# Drosophila melanogaster Dmel\CG14630, Gamma-butyrobetaine dioxygenase

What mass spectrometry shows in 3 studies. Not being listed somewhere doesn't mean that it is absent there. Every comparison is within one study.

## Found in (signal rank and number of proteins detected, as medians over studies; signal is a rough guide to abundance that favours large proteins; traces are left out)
* larva [no. 1400 of 5100 (2 studies, 1200 to 1700)]
* prepupa [no. 1900 of 6900 (1 study)]

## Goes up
* P. entomophila infection (16 h) vs uninfected [dissected guts of adult female Drosophila melanogaster]: 1.6-fold (n=5)
* Lsp2 knockdown vs control [Drosophila melanogaster prepupae]: 1.7-fold (n=6)